## Sec22b – Vesicle-trafficking protein SEC22b, Mesocricetus auratus

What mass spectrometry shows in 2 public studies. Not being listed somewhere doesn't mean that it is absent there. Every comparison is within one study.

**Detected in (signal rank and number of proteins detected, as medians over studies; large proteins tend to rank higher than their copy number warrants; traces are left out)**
• BHK-21 cells — #900 of 7000 (1 study)
• inferior colliculus — #1800 of 5000 (1 study)

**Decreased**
• hamster BHK-21 fibroblast cells; 4 °C cold exposure vs 37 °C: 1.7-fold (n=4)